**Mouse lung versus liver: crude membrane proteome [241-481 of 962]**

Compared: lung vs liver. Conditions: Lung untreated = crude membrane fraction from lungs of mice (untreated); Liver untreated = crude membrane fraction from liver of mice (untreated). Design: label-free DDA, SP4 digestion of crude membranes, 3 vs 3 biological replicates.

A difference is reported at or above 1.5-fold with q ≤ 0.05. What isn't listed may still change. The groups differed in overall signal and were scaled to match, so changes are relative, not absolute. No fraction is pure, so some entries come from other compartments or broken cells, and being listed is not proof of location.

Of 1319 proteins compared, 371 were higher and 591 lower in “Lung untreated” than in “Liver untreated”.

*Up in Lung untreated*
- Ncl (Nucleolin); 16-fold
- Mpp1 (55 kDa erythrocyte membrane protein); 15-fold
- Marcks (Myristoylated alanine-rich C-kinase substrate); 15-fold
- Ralb (Ras-related protein Ral-B); 15-fold
- Itgb1 (Integrin beta-1); 15-fold
- Pcdhgb1 (Protocadherin gamma B1); 14-fold
- Gnb1 (Guanine nucleotide-binding protein G(I)/G(S)/G(T) subunit beta-1); 13-fold
- H1-5 (Histone H1.5); 13-fold
- Coro1a (Coronin-1A); 13-fold
- Prkar2a (cAMP-dependent protein kinase type II-alpha regulatory subunit); 13-fold
- H2ac20/Hist2h2aa1 (Histone H2A type 2-C); 12-fold
- H2az1 (Histone H2A.Z); 12-fold
- Ehd1 (EH domain-containing protein 1); 12-fold
- Dctn1 (Dynactin subunit 1); 12-fold
- Cap1 (Adenylyl cyclase-associated protein 1); 11-fold
- Slc4a1 (Band 3 anion transport protein); 11-fold
- Arhgap1 (Rho GTPase-activating protein 1); 11-fold
- Anxa4 (Annexin A4); 11-fold
- Maoa (Amine oxidase [flavin-containing] A); 11-fold
- Arl6ip5 (PRA1 family protein 3); 10-fold
- Plpp1 (Phospholipid phosphatase 1); 10-fold
- Tagln2 (Transgelin-2); 10-fold
- S100a10 (Protein S100-A10); 10-fold
- Hnrnpa1 (Heterogeneous nuclear ribonucleoprotein A1); 10-fold
- Rhog (Rho-related GTP-binding protein RhoG); 9.9-fold
- Actr1b (Beta-centractin); 9.9-fold
- Vamp8 (Vesicle-associated membrane protein 8); 9.8-fold
- Hist1h2bp/H2bc12/H2bc4/… (Histone H2B type 1-P); 9.6-fold
- Ppp1cb (Serine/threonine-protein phosphatase PP1-beta catalytic subunit); 9.3-fold
- Cyp2f2 (Cytochrome P450 2F2); 9.2-fold
- Gnas (Guanine nucleotide-binding protein G(s) subunit alpha isoforms short); 9.2-fold
- Tpm1 (Tropomyosin 1, alpha); 9.1-fold
- Pkm (Pyruvate kinase PKM); 9-fold
- H2bc1 (Histone H2B type 1-A); 8.6-fold
- H4c1 (Histone H4); 8.5-fold
- Enpep (Glutamyl aminopeptidase); 8.5-fold
- Esyt2 (Extended synaptotagmin-2); 8.5-fold
- Mal2 (Protein MAL2); 8.4-fold
- Nceh1 (Neutral cholesterol ester hydrolase 1); 8.2-fold
- Lmnb2 (Lamin-B2); 8.1-fold
- Lamp1 (Lysosome-associated membrane glycoprotein 1); 8.1-fold
- Itga1 (Integrin alpha-1); 8-fold
- Akr1b1 (Aldo-keto reductase family 1 member B1); 8-fold
- Tmt1a (Methyltransferase like 7A1); 8-fold
- Actn2 (Alpha-actinin-2); 7.9-fold
- H1-0 (Histone H1.0); 7.8-fold
- Gng12 (Guanine nucleotide-binding protein G(I)/G(S)/G(O) subunit gamma-12); 7.8-fold
- Reep5 (Receptor expression-enhancing protein 5); 7.7-fold
- Cyp2b10 (Cytochrome P450 2B10); 7.6-fold
- Ap2a1 (AP-2 complex subunit alpha-1); 7.5-fold
- Tpd52l2 (Tumor protein D54); 7.5-fold
- Septin7 (Septin-7); 7.4-fold
- Clu (Clusterin); 7.1-fold
- Vwf (von Willebrand factor); 7.1-fold
- Ssb (Lupus La protein homolog); 7.1-fold
- Tardbp (TAR DNA-binding protein 43); 7.1-fold
- Copb2 (Coatomer subunit beta'); 7-fold
- Dcn (Decorin); 7-fold
- Rtn4 (Reticulon-4); 7-fold
- Atp6v0a1 (V-type proton ATPase 116 kDa subunit a 1); 6.9-fold
- Stom (Stomatin); 6.9-fold
- Ap2b1 (AP-2 complex subunit beta); 6.6-fold
- Atp1b3 (Sodium/potassium-transporting ATPase subunit beta-3); 6.5-fold
- Lmna (Prelamin-A/C); 6.5-fold
- Hnrnpc (Heterogeneous nuclear ribonucleoproteins C1/C2); 6.4-fold
- Ank1 (Ankyrin-1); 6.3-fold
- Myh9 (Myosin-9); 6.3-fold
- Glmn (Glomulin); 6.2-fold
- Cd82 (CD82 antigen); 6.1-fold
- Itgav (Integrin alpha-V); 6-fold
- Bst2 (Bone marrow stromal antigen 2); 6-fold
- Dpp4 (Dipeptidyl peptidase 4); 6-fold
- Stt3b (Dolichyl-diphosphooligosaccharide--protein glycosyltransferase subunit STT3B); 5.9-fold
- Flot2 (Flotillin-2); 5.9-fold
- Septin2 (Septin-2); 5.8-fold
- Clic1 (Chloride intracellular channel protein 1); 5.7-fold
- Arl8a (ADP-ribosylation factor-like protein 8A); 5.7-fold
- Ddx5 (Probable ATP-dependent RNA helicase DDX5); 5.6-fold
- Gng5 (Guanine nucleotide-binding protein G(I)/G(S)/G(O) subunit gamma-5); 5.5-fold
- Rab7a (Ras-related protein Rab-7a); 5.3-fold

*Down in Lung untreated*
- Aebp1 (Adipocyte enhancer-binding protein 1); 13-fold
- Pklr (Pyruvate kinase PKLR); 13-fold
- Pecr (Peroxisomal trans-2-enoyl-CoA reductase); 13-fold
- Sec14l4 (SEC14-like protein 4); 12-fold
- Gpn1 (GPN-loop GTPase 1); 12-fold
- Mgst1 (Microsomal glutathione S-transferase 1); 12-fold
- Fam98b (Protein FAM98B); 11-fold
- Shisa3 (Protein shisa-3 homolog); 11-fold
- Prdx4 (Peroxiredoxin-4); 10-fold
- Ctsd (Cathepsin D); 10-fold
- Iyd (Iodotyrosine deiodinase 1); 9.9-fold
- Amdhd1 (Probable imidazolonepropionase); 9.7-fold
- Pgam1 (Phosphoglycerate mutase 1); 9.7-fold
- Mtatp8 (ATP synthase F(0) complex subunit 8); 9.6-fold
- Esd (S-formylglutathione hydrolase); 9.6-fold
- Rpl27a (Large ribosomal subunit protein uL15); 9.5-fold
- Eci2 (Enoyl-CoA delta isomerase 2); 9.4-fold
- Btbd3 (BTB/POZ domain-containing protein 3); 9.4-fold
- Abcg5 (ATP-binding cassette sub-family G member 5); 9.4-fold
- Cbr1 (Carbonyl reductase [NADPH] 1); 9.1-fold
- Hr (Lysine-specific demethylase hairless); 9-fold
- Dnajb3 (DnaJ homolog subfamily B member 3); 8.6-fold
- Atox1 (Copper transport protein ATOX1); 8.5-fold
- Ttc36 (Tetratricopeptide repeat protein 36); 8.4-fold
- Slc25a13 (Electrogenic aspartate/glutamate antiporter SLC25A13, mitochondrial); 8.4-fold
- Mttp (Microsomal triglyceride transfer protein large subunit); 8.4-fold
- Atp5a1 (ATP synthase subunit alpha); 8.3-fold
- Stk10 (Serine/threonine-protein kinase 10); 8.2-fold
- Tpi1 (Triosephosphate isomerase); 8-fold
- Pebp1 (Phosphatidylethanolamine-binding protein 1); 8-fold
- Pigr (Polymeric immunoglobulin receptor); 8-fold
- Fmo5 (Flavin-containing monooxygenase 5); 7.8-fold
- Taldo1 (Transaldolase); 7.8-fold
- Gstm1 (Glutathione S-transferase Mu 1); 7.8-fold
- Abcb11 (Bile salt export pump); 7.7-fold
- Lgals9 (Galectin-9); 7.5-fold
- Pced1b (PC-esterase domain-containing protein 1B); 7.5-fold
- Abcd3 (ATP-binding cassette sub-family D member 3); 7.3-fold
- Prr11 (Proline-rich protein 11); 7.3-fold
- Timm13 (Mitochondrial import inner membrane translocase subunit Tim13); 7.2-fold
- Adh5 (Alcohol dehydrogenase class-3); 7.2-fold
- Crls1 (Cardiolipin synthase (CMP-forming)); 7.2-fold
- Ugp2 (UTP--glucose-1-phosphate uridylyltransferase); 7.2-fold
- Fads2 (Acyl-CoA 6-desaturase); 7.1-fold
- P2ry12 (P2Y purinoceptor 12); 7-fold
- Batf3 (Basic leucine zipper transcriptional factor ATF-like 3); 7-fold
- Ndufa7 (NADH dehydrogenase [ubiquinone] 1 alpha subcomplex subunit 7); 6.8-fold
- St13 (Hsc70-interacting protein); 6.8-fold
- Csnk2b (Casein kinase II subunit beta); 6.7-fold
- Atp11c (Phospholipid-transporting ATPase 11C); 6.5-fold
- Faah (Fatty-acid amide hydrolase 1); 6.4-fold
- Syt7 (Synaptotagmin-7); 6.4-fold
- Gpr26 (G-protein coupled receptor 26); 6.3-fold
- Ppp2r2b (Serine/threonine-protein phosphatase 2A 55 kDa regulatory subunit B beta isoform); 6.3-fold
- Rps27 (40S ribosomal protein S27); 6.3-fold
- Ddr1 (Epithelial discoidin domain-containing receptor 1); 6.3-fold
- Barhl2 (BarH-like 2 homeobox protein); 6.2-fold
- Cmklr2 (Chemerin-like receptor 2); 6.2-fold
- Plin2 (Perilipin-2); 6.2-fold
- P4hb (Protein disulfide-isomerase); 6.1-fold
- Cyp2a5 (Cytochrome P450 2A5); 5.9-fold
- Hsd17b4 (Peroxisomal multifunctional enzyme type 2); 5.9-fold
- Dazap2 (DAZ-associated protein 2); 5.8-fold
- Rmdn3 (Regulator of microtubule dynamics protein 3); 5.7-fold
- Slc35b2 (Adenosine 3'-phospho 5'-phosphosulfate transporter 1); 5.6-fold
- Ndufa8 (NADH dehydrogenase [ubiquinone] 1 alpha subcomplex subunit 8); 5.6-fold
- Atad3a (ATPase family AAA domain-containing protein 3A); 5.5-fold
- Prdx1 (Peroxiredoxin-1); 5.4-fold
- Hsd17b8 ((3R)-3-hydroxyacyl-CoA dehydrogenase); 5.4-fold
- Dhcr7 (7-dehydrocholesterol reductase); 5.4-fold
- Col6a5 (Collagen alpha-5(VI) chain); 5.3-fold
- Rmdn1 (Regulator of microtubule dynamics protein 1); 5.3-fold
- Foxl1 (Forkhead box protein L1); 5.2-fold
- Crnkl1 (Crooked neck-like protein 1); 5.2-fold
- Gstt1 (Glutathione S-transferase theta-1); 5.1-fold
- Rack1 (Small ribosomal subunit protein RACK1); 5-fold
- Ebf2 (Transcription factor COE2); 4.9-fold
- Slc25a22 (Mitochondrial glutamate carrier 1); 4.9-fold
- Sfxn1 (Sideroflexin-1); 4.9-fold
- Csk (Tyrosine-protein kinase CSK); 4.8-fold

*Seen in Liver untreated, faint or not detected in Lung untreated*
- Akr7a2 (Aflatoxin B1 aldehyde reductase member 2); 3/3 replicates
- Or10n1 (Olfactory receptor 10N1); 3/3 replicates
- Galm (Galactose mutarotase); 3/3 replicates
- Ferd3l (Fer3-like protein); 3/3 replicates
- Idi1 (Isopentenyl-diphosphate Delta-isomerase 1); 3/3 replicates
- Pipox (Peroxisomal sarcosine oxidase); 3/3 replicates
- Ldhb (L-lactate dehydrogenase B chain); 3/3 replicates
- Cyp2c54 (Cytochrome P450 2C54); 3/3 replicates
- Gpr119 (Glucose-dependent insulinotropic receptor); 3/3 replicates
- Epsti1 (Epithelial-stromal interaction protein 1); 3/3 replicates
- Akr1c13 (Aldo-keto reductase family 1 member C13); 3/3 replicates
- Slc35a3 (Solute carrier family 35 (UDP-N-acetylglucosamine (UDP-GlcNAc) transporter), member 3); 3/3 replicates
- Rdh16f2 (Cis-retinol/3alpha hydroxysterol short-chain dehydrogenase-like protein); 3/3 replicates
- Dph2 (2-(3-amino-3-carboxypropyl)histidine synthase subunit 2); 3/3 replicates
- Fam136a (Protein FAM136A); 3/3 replicates
- Mbd5 (Methyl-CpG binding domain protein 5); 3/3 replicates
- Alkal2 (ALK and LTK ligand 2); 3/3 replicates
- Q91V76 (Ester hydrolase C11orf54 homolog); 3/3 replicates
- Ugt1a2 (UDP-glucuronosyltransferase 1-2); 3/3 replicates
- Dpyd (Dihydropyrimidine dehydrogenase [NADP(+)]); 3/3 replicates
- Hhex (Hematopoietically-expressed homeobox protein Hhex); 3/3 replicates
- Fdps (Farnesyl pyrophosphate synthase); 3/3 replicates
- B2m (Beta-2-microglobulin); 3/3 replicates
- Papss2 (Bifunctional 3'-phosphoadenosine 5'-phosphosulfate synthase 2); 3/3 replicates
- Ttpa (Alpha-tocopherol transfer protein); 3/3 replicates
- Iah1 (Isoamyl acetate-hydrolyzing esterase 1 homolog); 3/3 replicates
- Amacr (Alpha-methylacyl-CoA racemase); 3/3 replicates
- Crot (Peroxisomal carnitine O-octanoyltransferase); 3/3 replicates
- Ces3b (Carboxylesterase 3B); 3/3 replicates
- Gfer (FAD-linked sulfhydryl oxidase ALR); 3/3 replicates
- Upb1 (Beta-ureidopropionase); 3/3 replicates
- Mettl26 (Methyltransferase-like 26); 3/3 replicates
- Ina (Alpha-internexin); 3/3 replicates
- Elovl2 (Very long chain fatty acid elongase 2); 3/3 replicates
- Acad11 (Acyl-CoA dehydrogenase family member 11); 3/3 replicates
- Gclc (Glutamate--cysteine ligase catalytic subunit); 3/3 replicates
- Dnajb9 (DnaJ homolog subfamily B member 9); 3/3 replicates
- Nat8f2 (N-acetyltransferase family 8 member 2); 3/3 replicates
- Ttc38 (Tetratricopeptide repeat protein 38); 3/3 replicates
- Ces1e (Carboxylesterase 1E); 3/3 replicates
- Lgals7 (Galectin-7); 3/3 replicates
- Lactb2 (Endoribonuclease LACTB2); 3/3 replicates
- Baat (Bile acid-CoA:amino acid N-acyltransferase); 3/3 replicates
- Acox2 (Peroxisomal acyl-coenzyme A oxidase 2); 3/3 replicates
- Slc22a1 (Solute carrier family 22 member 1); 3/3 replicates
- Adck2 (Uncharacterized aarF domain-containing protein kinase 2); 3/3 replicates
- Naprt (Nicotinate phosphoribosyltransferase); 3/3 replicates
- Slc6a12 (Sodium- and chloride-dependent betaine transporter); 3/3 replicates
- Pdxk (Pyridoxal kinase); 3/3 replicates
- Slc25a42 (Mitochondrial coenzyme A transporter SLC25A42); 3/3 replicates
- Mpst (3-mercaptopyruvate sulfurtransferase); 3/3 replicates
- Hmmr (Hyaluronan mediated motility receptor); 3/3 replicates
- Nit2 (Omega-amidase NIT2); 3/3 replicates
- Rpl36 (Large ribosomal subunit protein eL36); 3/3 replicates
- B1ARW8 (Uncharacterized protein C1orf122 homolog); 3/3 replicates
- Urad (2-oxo-4-hydroxy-4-carboxy-5-ureidoimidazoline decarboxylase); 3/3 replicates
- Ank2 (Ankyrin 2, brain); 3/3 replicates
- Gckr (Glucokinase regulatory protein); 3/3 replicates
- Col8a1 (Collagen alpha-1(VIII) chain); 3/3 replicates
- Slco2b1 (Solute carrier organic anion transporter family member 2B1); 3/3 replicates
- Pter (N-acetyltaurine hydrolase); 3/3 replicates
- Nit1 (Deaminated glutathione amidase); 3/3 replicates
- Gab2 (Growth factor receptor bound protein 2-associated protein 2); 3/3 replicates
- Cyp2j5 (Cytochrome P450 2J5); 3/3 replicates
- Ranbp6 (Ran-binding protein 6); 3/3 replicates
- Bbox1 (Gamma-butyrobetaine dioxygenase); 3/3 replicates
- Cyp3a16 (Cytochrome P450 3A16); 3/3 replicates
- Stbd1 (Starch-binding domain-containing protein 1); 3/3 replicates
- Slc26a1 (Sulfate anion transporter 1); 3/3 replicates
- Pigb (Phosphatidylinositol glycan anchor biosynthesis, class B); 3/3 replicates
- Cnrip1 (CB1 cannabinoid receptor-interacting protein 1); 3/3 replicates
- Ftl1 (Ferritin light chain 1); 3/3 replicates
- Prpsap2 (Phosphoribosyl pyrophosphate synthase-associated protein 2); 3/3 replicates
- Gchfr (GTP cyclohydrolase 1 feedback regulatory protein); 3/3 replicates
- Cyp2a4 (Cytochrome P450 2A4); 3/3 replicates
- Syap1 (Synapse-associated protein 1); 3/3 replicates
- Plpbp (Pyridoxal phosphate homeostasis protein); 3/3 replicates
- Slc38a4 (Sodium-coupled neutral amino acid transporter 4); 3/3 replicates
- Cyp4a10 (Cytochrome P450 4A10); 3/3 replicates
- Steap4 (Metalloreductase STEAP4); 3/3 replicates
- Ehd3 (EH domain-containing protein 3); 3/3 replicates